Acinetobacter baumannii rplO 50S ribosomal protein L15

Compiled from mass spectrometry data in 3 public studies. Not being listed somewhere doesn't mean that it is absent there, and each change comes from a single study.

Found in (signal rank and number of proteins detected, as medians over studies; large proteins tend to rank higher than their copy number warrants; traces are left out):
- cultured cells; no. 65 of 1800 (3 studies, 52 to 570)

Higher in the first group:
- xanthocillin X vs DMSO — Acinetobacter baumannii ATCC 19606 cells — 1.6-fold (n=4)
- lyophilized vs flash-frozen cell pellets before bead-beating — cultured Acinetobacter baumannii multi-drug resistant environmental strain AB472 cells grown in LB broth — 3.2-fold (n=5)